## EIF2, protein-synthesizing GTPase, Arabidopsis thaliana

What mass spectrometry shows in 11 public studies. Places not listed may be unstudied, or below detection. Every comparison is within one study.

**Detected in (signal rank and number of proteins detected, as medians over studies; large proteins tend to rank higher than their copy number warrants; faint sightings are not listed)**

* mature pollen: #560 of 3700 (1 study)
* seed: #770 of 4600 (2 studies, 420 to 1100)
* leaf trichomes: #420 of 940 (1 study)
* shoot: #1900 of 3700 (1 study)
* leaf: #1700 of 2700 (2 studies, 940 to 2500)
* whole plant: #5000 of 10000 (1 study)

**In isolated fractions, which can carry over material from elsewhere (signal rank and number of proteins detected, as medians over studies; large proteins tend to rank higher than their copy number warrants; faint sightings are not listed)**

* cell suspension culture, soluble fraction: #800 of 6000 (1 study)
* seed, monosomes: #840 of 6300 (1 study)
* inflorescence, nuclei-enriched extract: #600 of 3200 (1 study)
* seed, polysomes: #1800 of 6400 (1 study)

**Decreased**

* 72 h vs 48 h after imbibition [seeds of Arabidopsis thaliana Col-0]: 1.6× (n=3)